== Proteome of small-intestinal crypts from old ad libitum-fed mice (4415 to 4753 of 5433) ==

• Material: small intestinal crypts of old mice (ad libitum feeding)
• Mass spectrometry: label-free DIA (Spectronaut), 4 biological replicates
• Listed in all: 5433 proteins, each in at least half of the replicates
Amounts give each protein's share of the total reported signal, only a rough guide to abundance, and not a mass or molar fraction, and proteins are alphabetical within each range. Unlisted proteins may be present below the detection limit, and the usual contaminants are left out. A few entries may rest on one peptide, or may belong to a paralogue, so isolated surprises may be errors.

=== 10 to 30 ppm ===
• Abca3 (Phospholipid-transporting ATPase ABCA3)
• Acap2 (Arf-GAP with coiled-coil, ANK repeat and PH domain-containing protein 2)
• Acp2 (Lysosomal acid phosphatase)
• Adcy6 (Adenylate cyclase type 6)
• Anapc1 (Anaphase-promoting complex subunit 1)
• Anapc4 (Anaphase-promoting complex subunit 4)
• Anapc5 (Anaphase-promoting complex subunit 5)
• Anapc7 (Anaphase-promoting complex subunit 7)
• Ankrd13a (Ankyrin repeat domain-containing protein 13A)
• Arhgdib (Rho GDP-dissociation inhibitor 2)
• Arih1 (E3 ubiquitin-protein ligase ARIH1)
• Arl15 (ADP-ribosylation factor-like protein 15)
• Atf2 (Cyclic AMP-dependent transcription factor ATF-2)
• Atg16l1 (Autophagy-related protein 16-1)
• Atp7a (Copper-transporting ATPase 1)
• Aven (Cell death regulator Aven)
• Bcl11b (B-cell lymphoma/leukemia 11B)
• Ca8 (Carbonic anhydrase-related protein)
• Capn5 (Calpain-5)
• Cbll1 (E3 ubiquitin-protein ligase Hakai)
• Ccdc22 (Coiled-coil domain-containing protein 22)
• Cdca8 (Borealin)
• Cdk12 (Cyclin-dependent kinase 12)
• Cdk4 (Cyclin-dependent kinase 4)
• Cdk9 (Cyclin-dependent kinase 9)
• Cds2 (Phosphatidate cytidylyltransferase 2)
• Cftr (Cystic fibrosis transmembrane conductance regulator)
• Clu (Clusterin)
• Cmip (C-Maf-inducing protein)
• Cmss1 (Protein CMSS1)
• Cmtr1 (Cap-specific mRNA (nucleoside-2'-O-)-methyltransferase 1)
• Cobll1 (Cordon-bleu protein-like 1)
• Cog5 (Conserved oligomeric Golgi complex subunit 5)
• Commd2 (COMM domain-containing protein 2)
• Commd8 (COMM domain-containing protein 8)
• Csrp1 (Cysteine and glycine-rich protein 1)
• Ctdp1 (RNA polymerase II subunit A C-terminal domain phosphatase)
• Cul4b (Cullin-4B)
• Cyfip2 (Cytoplasmic FMR1-interacting protein 2)
• Cyp2c29 (Cytochrome P450 2C29)
• Dao (D-amino-acid oxidase)
• Def6 (Differentially expressed in FDCP 6)
• Desi2 (Deubiquitinase DESI2)
• Dhrs3 (Short-chain dehydrogenase/reductase 3)
• Dhx29 (ATP-dependent RNA helicase DHX29)
• Dip2b (Disco-interacting protein 2 homolog B)
• Dlgap1 (Disks large-associated protein 1)
• Dnajc5 (DnaJ homolog subfamily C member 5)
• Dnmt3a (DNA (cytosine-5)-methyltransferase 3A)
• Dnph1 (5-hydroxymethyl-dUMP N-hydrolase)
• Dqx1 (ATP-dependent RNA helicase homolog DQX1)
• Dtd2 (D-aminoacyl-tRNA deacylase 2)
• Eef1akmt1 (EEF1A lysine methyltransferase 1)
• Elf3 (ETS-related transcription factor Elf-3)
• Entpd8 (Ectonucleoside triphosphate diphosphohydrolase 8)
• Esrra (Steroid hormone receptor ERR1)
• Esyt1 (Extended synaptotagmin-1)
• Exoc7 (Exocyst complex component 7)
• Fastkd2 (FAST kinase domain-containing protein 2, mitochondrial)
• Fbln1 (Fibulin-1)
• Fbxo30 (F-box only protein 30)
• Fbxo38 (F-box only protein 38)
• Fgfr1op2 (FGFR1 oncogene partner 2 homolog)
• Fhod1 (FH1/FH2 domain-containing protein 1)
• Fkbp15 (FK506-binding protein 15)
• Fn3krp (Ketosamine-3-kinase)
• Focad (Focadhesin)
• Galnt10 (Polypeptide N-acetylgalactosaminyltransferase 10)
• Gemin7 (Gem-associated protein 7)
• Gins3 (DNA replication complex GINS protein PSF3)
• Gipc1 (PDZ domain-containing protein GIPC1)
• Glb1 (Beta-galactosidase)
• Gnptg (N-acetylglucosamine-1-phosphotransferase subunit gamma)
• Gpc4 (Glypican-4)
• Gsdme (Gasdermin-E)
• Gstm7 (Glutathione S-transferase Mu 7)
• Gtf3c1 (General transcription factor 3C polypeptide 1)
• Gys1 (Glycogen [starch] synthase, muscle)
• Heatr5b (HEAT repeat-containing protein 5B)
• Hint3 (Adenosine 5'-monophosphoramidase HINT3)
• Hmg20a (High mobility group protein 20A)
• Hmgcr (3-hydroxy-3-methylglutaryl-coenzyme A reductase)
• Hpx (Hemopexin)
• Ighm (Immunoglobulin heavy constant mu)
• Iglc2/Iglc3 (Ig lambda-2 chain C region)
• Incenp (Inner centromere protein)
• Inpp5b (Type II inositol 1,4,5-trisphosphate 5-phosphatase)
• Ints8 (Integrator complex subunit 8)
• Irak4 (Interleukin-1 receptor-associated kinase 4)
• Irf2bp1 (Interferon regulatory factor 2-binding protein 1)
• Isg15 (Ubiquitin-like protein ISG15)
• Kat8 (Histone acetyltransferase KAT8)
• Kbtbd11 (Kelch repeat and BTB domain-containing protein 11)
• Kif13a (Kinesin-like protein KIF13A)
• Klhl1 (Kelch-like protein 1)
• Lancl2 (LanC-like protein 2)
• Letmd1 (LETM1 domain-containing protein 1)
• Lgals1 (Galectin-1)
• Lrp6 (Low-density lipoprotein receptor-related protein 6)
• Lsp1 (Lymphocyte-specific protein 1)
• Ltv1 (Protein LTV1 homolog)
• Lyrm2 (LYR motif-containing protein 2)
• Mapkap1 (Target of rapamycin complex 2 subunit MAPKAP1)
• Mbl2 (Mannose-binding protein C)
• Mcpt1 (Mast cell protease 1)
• Mcrip2 (MAPK regulated corepressor interacting protein 2)
• Meaf6 (Chromatin modification-related protein MEAF6)
• Med14 (Mediator of RNA polymerase II transcription subunit 14)
• Mettl17 (Ribosome assembly protein METTL17, mitochondrial)
• Mgat3 (Beta-1,4-mannosyl-glycoprotein 4-beta-N-acetylglucosaminyltransferase)
• Mindy1 (Ubiquitin carboxyl-terminal hydrolase MINDY-1)
• Mlst8 (Target of rapamycin complex subunit LST8)
• Morc2a (ATPase MORC2A)
• Mpp2 (MAGUK p55 subfamily member 2)
• Mpp7 (MAGUK p55 subfamily member 7)
• Mrm3 (rRNA methyltransferase 3, mitochondrial)
• Msto1 (Protein misato homolog 1)
• Mtmr9 (Myotubularin-related protein 9)
• Mtpap (Poly(A) RNA polymerase, mitochondrial)
• Mvk (Mevalonate kinase)
• Myof (Myoferlin)
• Naa16 (N-alpha-acetyltransferase 16, NatA auxiliary subunit)
• Nanp (N-acylneuraminate-9-phosphatase)
• Nbr1 (Next to BRCA1 gene 1 protein)
• Nectin1 (Nectin-1)
• Nedd4l (E3 ubiquitin-protein ligase NEDD4-like)
• Nelfcd (Negative elongation factor D)
• Nemf (Ribosome quality control complex subunit NEMF)
• Ngdn (Neuroguidin)
• Nhlrc2 (NHL repeat-containing protein 2)
• Nip7 (60S ribosome subunit biogenesis protein NIP7 homolog)
• Nkap (NF-kappa-B-activating protein)
• Nmd3 (60S ribosomal export protein NMD3)
• Noc3l (Nucleolar complex protein 3 homolog)
• Nop9 (Nucleolar protein 9)
• Nrf1 (Nuclear respiratory factor 1)
• Nubp2 (Cytosolic Fe-S cluster assembly factor NUBP2)
• Nudt16l1 (Tudor-interacting repair regulator protein)
• Oasl1 (2'-5'-oligoadenylate synthase-like protein 1)
• Ogfr (Opioid growth factor receptor)
• P01796 (Ig heavy chain V-III region A4)
• P01843 (Ig lambda-1 chain C region)
• P01864 (Ig gamma-2A chain C region secreted form)
• Pals1 (Protein PALS1)
• Pan3 (PAN2-PAN3 deadenylation complex subunit Pan3)
• Pard3b (Partitioning defective 3 homolog B)
• Parp12 (Protein mono-ADP-ribosyltransferase PARP12)
• Parp14 (Protein mono-ADP-ribosyltransferase PARP14)
• Pcm1 (Pericentriolar material 1 protein)
• Pcnt (Pericentrin)
• Pcyox1l (Prenylcysteine oxidase 1-like)
• Pdss2 (All trans-polyprenyl-diphosphate synthase PDSS2)
• Peak1 (Inactive tyrosine-protein kinase PEAK1)
• Pelo (Protein pelota homolog)
• Pex13 (Peroxisomal membrane protein PEX13)
• Phf6 (PHD finger protein 6)
• Pip4k2b (Phosphatidylinositol 5-phosphate 4-kinase type-2 beta)
• Plekhf1 (Pleckstrin homology domain-containing family F member 1)
• Plpp1 (Phospholipid phosphatase 1)
• Pnpla2 (Patatin-like phospholipase domain-containing protein 2)
• Pofut2 (GDP-fucose protein O-fucosyltransferase 2)
• Pogz (Pogo transposable element with ZNF domain)
• Ppil4 (Peptidyl-prolyl cis-trans isomerase-like 4)
• Ppl (Periplakin)
• Ppp2r1b (Serine/threonine-protein phosphatase 2A 65 kDa regulatory subunit A beta isoform)
• Prepl (Prolyl endopeptidase-like)
• Prim1 (DNA primase small subunit)
• Prorp (Mitochondrial ribonuclease P catalytic subunit)
• Prr15 (Proline-rich protein 15)
• Psmd10 (26S proteasome non-ATPase regulatory subunit 10)
• Q80X32 (UPF0461 protein C5orf24 homolog)
• Q9CQM1 (Type III endosome membrane protein TEMP)
• Rab24 (Ras-related protein Rab-24)
• Rabggta (Geranylgeranyl transferase type-2 subunit alpha)
• Ralgapa2 (Ral GTPase-activating protein subunit alpha-2)
• Ranbp10 (Ran-binding protein 10)
• Rb1 (Retinoblastoma-associated protein)
• Rbm19 (Probable RNA-binding protein 19)
• Rbm26 (RNA-binding protein 26)
• Rbp7 (Retinoid-binding protein 7)
• Rbpj (Recombining binding protein suppressor of hairless)
• Rcc1l (RCC1-like G exchanging factor-like protein)
• Reps1 (RalBP1-associated Eps domain-containing protein 1)
• Rimoc1 (RAB7A-interacting MON1-CCZ1 complex subunit 1)
• Rims1 (Regulating synaptic membrane exocytosis protein 1)
• Riox2 (Ribosomal oxygenase 2)
• Rngtt (mRNA-capping enzyme)
• Rpap3 (RNA polymerase II-associated protein 3)
• Rpp38 (Ribonuclease P protein subunit p38)
• Rrp36 (Ribosomal RNA processing protein 36 homolog)
• Rtf1 (RNA polymerase-associated protein RTF1 homolog)
• Rtkn (Rhotekin)
• Rwdd2b (RWD domain-containing protein 2B)
• Sardh (Sarcosine dehydrogenase, mitochondrial)
• Sbf1 (Myotubularin-related protein 5)
• Scyl2 (SCY1-like protein 2)
• Selenoo (Protein adenylyltransferase SelO, mitochondrial)
• Sfswap (Splicing factor, suppressor of white-apricot homolog)
• Sgsm3 (Small G protein signaling modulator 3)
• Sh3gl2 (Endophilin-A1)
• Sirt5 (NAD-dependent protein deacylase sirtuin-5, mitochondrial)
• Slc25a51 (Mitochondrial nicotinamide adenine dinucleotide transporter SLC25A51)
• Slc30a6 (Zinc transporter 6)
• Slc52a3 (Solute carrier family 52, riboflavin transporter, member 3)
• Slc6a8 (Sodium- and chloride-dependent creatine transporter 1)
• Slu7 (Pre-mRNA-splicing factor SLU7)
• Smap (Small acidic protein)
• Smoc2 (SPARC-related modular calcium-binding protein 2)
• Snapin (SNARE-associated protein Snapin)
• Spag7 (Sperm-associated antigen 7)
• Spg21 (Maspardin)
• Sra1 (Steroid receptor RNA activator 1)
• Ssu72 (RNA polymerase II subunit A C-terminal domain phosphatase SSU72)
• Stard4 (StAR-related lipid transfer protein 4)
• Stard5 (StAR-related lipid transfer protein 5)
• Stk25 (Serine/threonine-protein kinase 25)
• Strn3 (Striatin-3)
• Stx6 (Syntaxin-6)
• Stxbp6 (Syntaxin-binding protein 6)
• Tacc3 (Transforming acidic coiled-coil-containing protein 3)
• Tada1 (Transcriptional adapter 1)
• Taf5l (TAF5-like RNA polymerase II p300/CBP-associated factor-associated factor 65 kDa subunit 5L)
• Tbce (Tubulin-specific chaperone E)
• Tcea3 (Transcription elongation factor A protein 3)
• Tefm (Transcription elongation factor, mitochondrial)
• Terf2ip (Telomeric repeat-binding factor 2-interacting protein 1)
• Tfeb (Transcription factor EB)
• Thg1l (Probable tRNA(His) guanylyltransferase)
• Thy1 (Thy-1 membrane glycoprotein)
• Tifa (TRAF-interacting protein with FHA domain-containing protein A)
• Tmcc3 (Transmembrane and coiled-coil domain protein 3)
• Tmem109 (Voltage-gated monoatomic cation channel TMEM109)
• Tmem129 (E3 ubiquitin-protein ligase TM129)
• Tmem30a (Cell cycle control protein 50A)
• Tmem65 (Transmembrane protein 65)
• Tmsb4x (Thymosin beta-4)
• Tmx4 (Thioredoxin-related transmembrane protein 4)
• Tom1l2 (TOM1-like protein 2)
• Trappc1 (Trafficking protein particle complex subunit 1)
• Trappc11 (Trafficking protein particle complex subunit 11)
• Trappc12 (Trafficking protein particle complex subunit 12)
• Trappc5 (Trafficking protein particle complex subunit 5)
• Trim32 (E3 ubiquitin-protein ligase TRIM32)
• Trmt1l (tRNA (guanine(27)-N(2))-dimethyltransferase)
• Ttc17 (Tetratricopeptide repeat protein 17)
• Ttc19 (Tetratricopeptide repeat protein 19, mitochondrial)
• Txndc9 (Thioredoxin domain-containing protein 9)
• Ube2q1 (Ubiquitin-conjugating enzyme E2 Q1)
• Ubr7 (Putative E3 ubiquitin-protein ligase UBR7)
• Uck1 (Uridine-cytidine kinase 1)
• Unc119b (Protein unc-119 homolog B)
• Usf1 (Upstream stimulatory factor 1)
• Usp16 (Ubiquitin carboxyl-terminal hydrolase 16)
• Usp24 (Ubiquitin carboxyl-terminal hydrolase 24)
• Usp6nl (USP6 N-terminal-like protein)
• Vgll4 (Transcription cofactor vestigial-like protein 4)
• Virma (Protein virilizer homolog)
• Vps41 (Vacuolar protein sorting-associated protein 41 homolog)
• Vti1a (Vesicle transport through interaction with t-SNAREs homolog 1A)
• Wdr13 (WD repeat-containing protein 13)
• Wdr83 (WD repeat domain-containing protein 83)
• Xpnpep3 (Xaa-Pro aminopeptidase 3)
• Xxylt1 (Xyloside xylosyltransferase 1)
• Yap1 (Transcriptional coactivator YAP1)
• Zbtb7b (Zinc finger and BTB domain-containing protein 7B)
• Zc3h13 (Zinc finger CCCH domain-containing protein 13)
• Zdhhc6 (Palmitoyltransferase ZDHHC6)
• Zfyve21 (Zinc finger FYVE domain-containing protein 21)
• Zmym2 (Zinc finger MYM-type protein 2)
• Znf598 (E3 ubiquitin-protein ligase ZNF598)
• Znf687 (Zinc finger protein 687)
• Znf740 (Zinc finger protein 740)
• Znfx1 (NFX1-type zinc finger-containing protein 1)
• Znrf2 (E3 ubiquitin-protein ligase ZNRF2)

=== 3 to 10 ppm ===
• Bag4 (BAG family molecular chaperone regulator 4)
• Bsdc1 (BSD domain-containing protein 1)
• Ccdc127 (Coiled-coil domain-containing protein 127)
• Ccnk (Cyclin-K)
• Chaf1a (Chromatin assembly factor 1 subunit A)
• Ciao1 (Probable cytosolic iron-sulfur protein assembly protein CIAO1)
• Cog3 (Conserved oligomeric Golgi complex subunit 3)
• Daglb (Diacylglycerol lipase-beta)
• Ddr1 (Epithelial discoidin domain-containing receptor 1)
• Dhx30 (ATP-dependent RNA helicase DHX30)
• Dpp9 (Dipeptidyl peptidase 9)
• Exoc3 (Exocyst complex component 3)
• Ezh2 (Histone-lysine N-methyltransferase EZH2)
• Fadd (FAS-associated death domain protein)
• Fastkd5 (FAST kinase domain-containing protein 5, mitochondrial)
• Fibp (Acidic fibroblast growth factor intracellular-binding protein)
• Gan (Gigaxonin)
• Glce (D-glucuronyl C5-epimerase)
• Gle1 (mRNA export factor GLE1)
• Glmn (Glomulin)
• H2-DMb1 (Class II histocompatibility antigen, M beta 1 chain)
• Hs2st1 (Heparan sulfate 2-O-sulfotransferase 1)
• Inip (SOSS complex subunit C)
• Kcnq1 (Potassium voltage-gated channel subfamily KQT member 1)
• Lamtor2 (Ragulator complex protein LAMTOR2)
• Lmbrd1 (Lysosomal cobalamin transport escort protein LMBD1)
• Lmcd1 (LIM and cysteine-rich domains protein 1)
• Man2c1 (Alpha-mannosidase 2C1)
• Med31 (Mediator of RNA polymerase II transcription subunit 31)
• Mertk (Tyrosine-protein kinase Mer)
• Mgat4c (Alpha-1,3-mannosyl-glycoprotein 4-beta-N-acetylglucosaminyltransferase C)
• Mmtag2 (Multiple myeloma tumor-associated protein 2 homolog)
• Mt-Cyb (Cytochrome b)
• mt-Nd2 (NADH-ubiquinone oxidoreductase chain 2)
• Mtm1 (Myotubularin)
• Naa30 (N-alpha-acetyltransferase 30)
• Nck1 (SH2/SH3 adapter protein Nck1)
• Nepro (Nucleolus and neural progenitor protein)
• Nr2c2 (Nuclear receptor subfamily 2 group C member 2)
• Nsd3 (Histone-lysine N-methyltransferase NSD3)
• Pank3 (Pantothenate kinase 3)
• Panx1 (Pannexin-1)
• Pbxip1 (Pre-B-cell leukemia transcription factor-interacting protein 1)
• Pex7 (Peroxisomal targeting signal 2 receptor)
• Phf14 (PHD finger protein 14)
• Polr1g (DNA-directed RNA polymerase I subunit RPA34)
• Prss2 (Anionic trypsin-2)
• Ptrhd1 (Putative peptidyl-tRNA hydrolase PTRHD1)
• Rabl6 (Rab-like protein 6)
• Saal1 (Protein SAAL1)
• Septin6 (Septin-6)
• Slc12a9 (Solute carrier family 12 member 9)
• Slc39a14 (Metal cation symporter ZIP14)
• Smim12 (Small integral membrane protein 12)
• Sqstm1 (Sequestosome-1)
• Sumo2 (Small ubiquitin-related modifier 2)
• Tmco3 (Transmembrane and coiled-coil domain-containing protein 3)
• Tnpo3 (Transportin-3)
• Ubl7 (Ubiquitin-like protein 7)
• Ubr2 (E3 ubiquitin-protein ligase UBR2)
• Uevld (Ubiquitin-conjugating enzyme E2 variant 3)
• Vps51 (Vacuolar protein sorting-associated protein 51 homolog)
• Wdr55 (WD repeat-containing protein 55)
• Yrdc (Threonylcarbamoyl-AMP synthase)
• Zfand2b (AN1-type zinc finger protein 2B)